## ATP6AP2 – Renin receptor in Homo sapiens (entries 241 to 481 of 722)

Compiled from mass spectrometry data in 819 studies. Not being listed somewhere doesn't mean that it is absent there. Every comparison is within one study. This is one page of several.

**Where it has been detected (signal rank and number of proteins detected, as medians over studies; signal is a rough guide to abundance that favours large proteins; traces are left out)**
- CD4+ CAR-T cells  #2700 of 5100 (1 study)
- GSC456 glioblastoma stem cells  #3200 of 7000 (1 study)
- prefrontal cortex  #3500 of 8500 (1 study)
- jejunal enterocytes  #3000 of 6200 (1 study)
- SKOV3-IP1 cells  #3000 of 6300 (1 study)
- HCT116 cells  #3000 of 6300 (19 studies, middle half 2800 to 3700)
- intestinal organoid monolayers (Homo sapiens with microbial community)  #3000 of 6300 (1 study)
- melanoma  #3300 of 7400 (2 studies, 2900 to 3700)
- A549 cells (Homo sapiens with Human adenovirus C serotype 5)  #2900 of 5600 (1 study)
- MDA-MB-231 cells  #3000 of 6200 (15 studies, middle half 2000 to 3200)
- iPSC-derived cardiomyocytes  #3100 of 6400 (4 studies, 2200 to 4000)
- Tig120 fibroblasts  #2300 of 3500 (1 study)
- MDA-MB-468 cells  #3100 of 6700 (3 studies, 1700 to 4900)
- RPE-1 cells  #2600 of 4600 (1 study)
- rectal cancer  #2400 of 4000 (1 study)
- leukemic stem/progenitor cells  #3400 of 7800 (1 study)
- skin tumor  #3100 of 6500 (1 study)
- MDA-MB-415 cells  #2400 of 4000 (1 study)
- endothelial cells  #2500 of 4300 (1 study)
- lung  #3600 of 8800 (3 studies, 2900 to 5900)
- SK-OV-3 cells  #2700 of 4900 (2 studies, 2100 to 3300)
- HPAF-II cells  #2700 of 4900 (1 study)
- 3D bone model  #2200 of 3300 (1 study)
- MUTZ-3 cells  #2500 of 4200 (1 study)
- midbrain organoids  #3100 of 6300 (1 study)
- skeletal muscle myotubes  #2300 of 3600 (1 study)
- SU.86.86 cells  #3500 of 7900 (1 study)
- lung adenocarcinoma cells  #3300 of 7100 (2 studies, 2800 to 3800)
- A549 cells  #3300 of 7200 (17 studies, middle half 2900 to 3800)
- PL-21 cells  #3000 of 5700 (1 study)
- coronary artery endothelial cells  #2700 of 4800 (2 studies, 2100 to 3300)
- CD4+ T cells  #3500 of 7700 (2 studies, 2100 to 4800)
- iPSC-derived neuronal cells  #3400 of 7600 (1 study)
- Kasumi-1 cells  #2800 of 5200 (2 studies, 2400 to 3300)
- iPSC-derived cortical neurons  #2900 of 5500 (2 studies, 2700 to 3100)
- AC16 cells  #3200 of 6500 (2 studies, 2900 to 3500)
- SKM-1 cells  #3100 of 6000 (1 study)
- Huh7 cells  #3400 of 7600 (7 studies, 2800 to 5600)
- HCCLM3 cells  #3000 of 5800 (1 study)
- coronary artery smooth muscle cells  #2400 of 3800 (1 study)
- SNU-423 cells  #3200 of 6600 (1 study)
- HFF-1 cells  #2900 of 5400 (3 studies, 1700 to 3500)
- synovial fibroblasts  #3100 of 6000 (1 study)
- HepG2 cells  #3400 of 7000 (16 studies, middle half 2900 to 3600)
- K562 cells  #3400 of 7000 (11 studies, middle half 3100 to 4000)
- foreskin fibroblasts  #2800 of 4800 (1 study)
- keratinocytes  #2800 of 4900 (1 study)
- A375 cells  #3200 of 6200 (10 studies, middle half 2700 to 3700)
- occipital cortex  #2500 of 3800 (1 study)
- RKO cells  #3400 of 7000 (5 studies, 1500 to 4200)
- HFFF2 cells  #3300 of 6700 (1 study)
- 22Rv1 cells  #3000 of 5600 (6 studies, 1700 to 3500)
- Ewing sarcoma xenograft tumors (Homo sapiens with Mus musculus)  #3000 of 5600 (1 study)
- pancreatic cancer cells  #3400 of 7000 (2 studies, 3000 to 3800)
- CuFi-5 cells  #2400 of 3700 (1 study)
- KG-1 cells  #3100 of 6000 (1 study)
- A549 cells (Homo sapiens with Severe acute respiratory syndrome coronavirus 2)  #2400 of 3600 (1 study)
- colon organoids  #3500 of 7500 (1 study)
- COR-L24 cells  #3800 of 8500 (1 study)
- OCI-AML5 cells  #3100 of 5900 (1 study)
- HCC1937 cells  #2600 of 4100 (1 study)
- Ewing sarcoma cells  #3500 of 7300 (1 study)
- adrenal gland  #3200 of 6300 (1 study)
- bone marrow stromal stem cells  #2500 of 3700 (1 study)
- pluripotent stem cell-derived neurons  #2600 of 4100 (1 study)
- THP-1 macrophages (Homo sapiens with Vaccinia virus)  #3500 of 7200 (1 study)
- SIG-M5 cells  #3100 of 5800 (1 study)
- bladder cancer cell lines  #2900 of 4900 (1 study)
- KGN cells  #2500 of 3800 (2 studies, 2400 to 2700)
- cervical squamous cell carcinoma cells  #3300 of 6300 (1 study)
- AGS cells  #3000 of 5300 (3 studies, 2300 to 3700)
- SH-SY5Y cells  #3800 of 8600 (8 studies, middle half 3000 to 4700)
- cerebral cortex  #3100 of 5500 (4 studies, 1400 to 3800)
- H1299 cells  #3600 of 7500 (2 studies, 3000 to 4200)
- OPM-2 cells  #3800 of 8100 (1 study)
- UT-7 cells  #3200 of 5900 (1 study)
- fibroblasts (Homo sapiens with Human betaherpesvirus 5)  #3500 of 6900 (1 study)
- hippocampus  #3000 of 5000 (2 studies, 2900 to 3100)
- SK-MEL-239 cells  #2900 of 4700 (1 study)
- AML cells  #3200 of 6000 (3 studies, 1100 to 4300)
- QBI-293 cells  #3500 of 7000 (1 study)
- SW1990 cells  #3500 of 7000 (1 study)
- skin fibroblasts  #2800 of 4500 (5 studies, 1800 to 4800)
- NCI-H1568 cells  #3600 of 7200 (1 study)
- differentiated neural progenitor cells  #3200 of 5900 (1 study)
- SET-2 cells  #3200 of 5900 (1 study)
- placenta barrier model  #3500 of 7000 (1 study)
- vertebra  #3200 of 5700 (1 study)
- HFF-1 cells (Homo sapiens with Human betaherpesvirus 5)  #3000 of 5100 (1 study)
- neural progenitor cells  #3400 of 6500 (4 studies, 1000 to 3500)
- iPSC-derived astrocytes  #3500 of 6800 (4 studies, 2200 to 4700)
- A549 cells (Homo sapiens with Influenza B virus)  #3100 of 5300 (1 study)
- NCI-H1975 cells  #3800 of 7900 (1 study)
- BLM cells  #3700 of 7700 (1 study)
- SK-BR-3 cells  #3200 of 5600 (1 study)
- giant cell tumor of bone cells  #3600 of 7000 (1 study)
- Ishikawa cells  #3100 of 5400 (2 studies, 2500 to 3800)
- peripheral blood leukemia cells  #3200 of 5600 (2 studies, 2900 to 3500)
- OCI-AML2 cells  #3300 of 6100 (1 study)
- bronchoalveolar lavage fluid  #2900 of 4600 (1 study)
- OVSAHO cells  #3000 of 5000 (1 study)
- kidney tubular epithelial cells  #4100 of 9200 (1 study)
- Caco-2 cells (Homo sapiens with Severe acute respiratory syndrome coronavirus 2)  #3300 of 5900 (2 studies, 3200 to 3400)
- OVCAR-8 cells  #3400 of 6300 (2 studies, 2700 to 4200)
- AMO-1 cells  #3100 of 5300 (1 study)
- perirhinal cortex  #3000 of 4900 (1 study)
- BeWo b30 cells  #2700 of 4000 (1 study)
- mature monocyte-derived dendritic cells (Homo sapiens with human herpesvirus 2)  #2700 of 3800 (1 study)
- pancreatic stellate cells  #2800 of 4200 (1 study)
- NB4 cells  #3000 of 4900 (2 studies, 2700 to 3400)
- intestinal epithelial cell monolayers  #3200 of 5500 (1 study)
- T cells  #3100 of 5100 (1 study)
- CD8+ CAR-T cells  #3500 of 6400 (1 study)
- HFFF-TERT fibroblasts (Homo sapiens with human cytomegalovirus)  #3300 of 5800 (1 study)
- ovarian clear cell carcinoma cells  #3400 of 6100 (1 study)
- U-87 MG cells  #3700 of 7400 (3 studies, 1200 to 3900)
- MM.1S cells  #3300 of 5900 (3 studies, 2800 to 5500)
- MIA PaCa-2 cells  #3500 of 6500 (6 studies, 630 to 4400)
- high-grade glioma  #3000 of 4600 (1 study)
- skull  #3100 of 5100 (1 study)
- OKF6/TERT1 cells  #2800 of 4100 (1 study)
- MRC-5 cells  #3400 of 5900 (1 study)
- fibroblasts (Homo sapiens with human cytomegalovirus)  #3600 of 6600 (1 study)
- LGG275 astrocytoma cells  #3200 of 5300 (1 study)
- HEL cells  #3300 of 5500 (1 study)
- 1BR3-hTERT cells  #3800 of 7400 (1 study)
- NCI-H660 cells  #4300 of 9500 (1 study)
- bone marrow mesenchymal stem cells  #3700 of 7100 (1 study)
- HaCaT cells  #4200 of 9000 (2 studies, 4000 to 4500)
- NCI-H2030 cells  #4000 of 7900 (1 study)
- A549 cells (Homo sapiens with Simian adenovirus Y25 with Severe acute respiratory syndrome coronavirus 2)  #3600 of 6400 (1 study)
- ML-2 cells  #3400 of 5800 (1 study)
- Panc 10.05 cells  #3300 of 5500 (1 study)
- KCNR cells  #4200 of 8700 (1 study)
- 1321N1 cells  #4700 of 11000 (1 study)
- SW620 cells  #3700 of 6800 (3 studies, 2700 to 4400)
- JJN-3 cells  #4200 of 8400 (1 study)
- valve interstitial cells  #4000 of 7600 (1 study)
- peripheral blood AML blasts  #3400 of 5500 (1 study)
- Caco-2 cells  #3300 of 5200 (5 studies, 830 to 4200)
- endothelial colony forming cells  #4200 of 8300 (1 study)
- A549-ACE2 cells  #3400 of 5700 (3 studies, 3200 to 3900)
- osteoblasts  #3900 of 7100 (1 study)
- CA1 region of hippocampus  #3300 of 5300 (1 study)
- Hep3B2.1-7 cells  #3700 of 6600 (1 study)
- cancer cell lines  #3800 of 6900 (2 studies, 2700 to 5000)
- HFFF-TERT fibroblasts (Homo sapiens with Human betaherpesvirus 5)  #3800 of 7000 (2 studies, 3300 to 4400)
- H441 cells  #4100 of 7700 (2 studies, 4000 to 4200)
- dermal lymphatic endothelial cells  #3200 of 4600 (1 study)
- SCaBER cells  #3400 of 5400 (1 study)
- IGROV1 cells  #3400 of 5200 (1 study)
- iPSC-derived astrocytes (Homo sapiens with JC polyomavirus)  #4100 of 7600 (1 study)
- KG-1a cells  #3600 of 6000 (1 study)
- VCaP cells  #3900 of 7100 (1 study)
- KMS-34 cells  #3200 of 4700 (1 study)
- DKFZ-BT40 cells  #3500 of 5600 (1 study)
- tumor pericytes  #3500 of 5600 (1 study)
- embryoid bodies  #4000 of 7200 (1 study)
- pericytes  #3800 of 6500 (1 study)
- ARPE-19 cells  #4300 of 8300 (1 study)
- colorectal cancer organoids  #3800 of 6300 (2 studies, 3300 to 4200)
- MRC-5 cells (Homo sapiens with Simian adenovirus Y25 with Severe acute respiratory syndrome coronavirus 2)  #3700 of 5900 (1 study)
- liver  #3700 of 5900 (4 studies, 2000 to 5000)
- jejunal mucosa  #3800 of 6400 (1 study)
- breast  #4100 of 7300 (1 study)
- liver metastasis  #4000 of 7000 (1 study)
- pelvis  #3500 of 5400 (1 study)
- ovarian tumor  #4100 of 7300 (3 studies, 1900 to 4200)
- lymphoma cell lines  #4600 of 9100 (1 study)
- colorectal tumor  #4400 of 8000 (2 studies, 3500 to 5200)
- pancreatic neuroendocrine neoplasm  #4100 of 7000 (1 study)
- articular chondrocytes  #4100 of 7200 (1 study)
- LPS141 cells  #4000 of 6600 (1 study)
- Capan-2 cells  #3400 of 4900 (1 study)
- MEL202 R625G-DEG cells  #4400 of 7900 (1 study)
- pericytes (Homo sapiens with Severe acute respiratory syndrome coronavirus 2)  #4000 of 6500 (1 study)
- OCI-AML3 cells  #3800 of 6000 (1 study)
- hESC-derived organoids  #4200 of 7200 (1 study)
- LS174T cells  #3800 of 6000 (1 study)
- LS180 cells  #5200 of 11000 (1 study)
- testis  #3800 of 5700 (1 study)
- Huh7 cells (Homo sapiens with SARS coronavirus)  #4000 of 6500 (1 study)
- DU145 cells  #3900 of 6000 (1 study)
- EA.hy926 cells  #4400 of 7900 (2 studies, 3200 to 5600)
- iPSC-derived retinal pigment epithelium  #4300 of 7600 (1 study)
- peripheral blood mononuclear cells  #4000 of 6300 (3 studies, 2600 to 4300)
- A549-ACE2 cells (Homo sapiens with Severe acute respiratory syndrome-related coronavirus)  #3800 of 5700 (1 study)
- KM12 cells  #4100 of 6700 (1 study)
- SD-1 cells  #3800 of 5700 (1 study)
- pericytes (Homo sapiens with Human immunodeficiency virus 1 with Severe acute respiratory syndrome coronavirus 2)  #4000 of 6500 (1 study)
- H460 cells  #4100 of 6500 (1 study)
- mobilized peripheral blood CD34+ cells  #4600 of 8300 (1 study)
- iPSC-derived myoblasts  #3800 of 5700 (1 study)
- MEG-01 cells  #4300 of 7300 (2 studies, 4200 to 4500)
- thoracic aorta  #4200 of 6800 (1 study)
- SK-MEL-28 cells  #5300 of 11000 (1 study)
- bronchial epithelial cells  #3800 of 5500 (1 study)
- HEL92.1.7 cells  #3900 of 5800 (1 study)
- A549-ACE2 cells (Homo sapiens with Severe acute respiratory syndrome coronavirus 2)  #4000 of 6000 (2 studies, 3800 to 4100)
- EOL-1 cells  #4000 of 5900 (1 study)
- MOLT-4 cells  #4100 of 6100 (1 study)
- AsPC-1 cells  #4300 of 6700 (1 study)
- LM2 cells  #4600 of 7400 (1 study)
- pancreatic tumor  #4800 of 8200 (2 studies, 3900 to 5800)
- EGI-1 cells  #4100 of 5800 (1 study)
- PSN1 cells  #5000 of 8900 (1 study)
- OCI-Ly1 cells  #4800 of 7900 (1 study)
- K029A cells  #4400 of 6600 (1 study)
- kidney tubulointerstitium  #4500 of 6800 (1 study)
- exocrine pancreas  #4500 of 6700 (1 study)
- A-498 cells  #4700 of 7400 (1 study)
- HPAC cells  #4300 of 6100 (1 study)
- mammary xenograft tumor (Homo sapiens with Mus musculus)  #5000 of 8300 (1 study)
- U1 cells (Homo sapiens with Human immunodeficiency virus 1)  #4500 of 6400 (1 study)
- cardiac organoids  #4500 of 6600 (1 study)
- NALM-6 cells  #5100 of 8100 (1 study)
- KBM-7 cells  #4900 of 7500 (1 study)
- LP-1 cells  #5100 of 8100 (1 study)
- MFM223 and MDA-MB-231 cells  #4700 of 6900 (1 study)
- TEX cells  #4700 of 6800 (1 study)
- prostate cancer organoids  #4800 of 7100 (1 study)
- T-ALL cells  #5000 of 7500 (1 study)
- head and neck squamous cell carcinoma tumor  #5700 of 9200 (1 study)
- RC-K8 cells  #5300 of 7800 (1 study)
- lentoid bodies  #5600 of 8700 (1 study)

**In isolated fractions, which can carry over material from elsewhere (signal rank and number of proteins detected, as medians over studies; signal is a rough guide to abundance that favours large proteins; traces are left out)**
- HEK293T cells, culture medium  #31 of 1600 (1 study)
- colorectal cancer organoids, culture medium  #88 of 3700 (1 study)
- IGR37 cells, insoluble secretome fraction  #33 of 420 (1 study)
- LNCaP cells, extracellular vesicles  #140 of 3800 (1 study)
- NCI-H2081 cells, culture medium  #120 of 1400 (1 study)
- NB-19 cells, culture medium  #87 of 750 (1 study)
- BxPC-3 cells, culture medium  #170 of 2600 (1 study)
- Kelly cells, culture medium  #95 of 690 (1 study)
- cerebrospinal fluid, extracellular vesicles  #160 of 1300 (1 study)
- Caco-2 cells, culture medium  #210 of 2200 (1 study)
- HEK293 cells, culture medium  #230 of 2500 (1 study)
- iPSC-derived astrocytes, culture medium  #280 of 3100 (1 study)
- cardiac progenitor cells, extracellular vesicles  #170 of 1100 (1 study)
- HCC4018 cells, culture medium  #210 of 1500 (1 study)
- JEG-3 cells, extracellular vesicles (Homo sapiens with Zika virus)  #230 of 1600 (1 study)
- LoVo cells, culture medium  #260 of 2100 (1 study)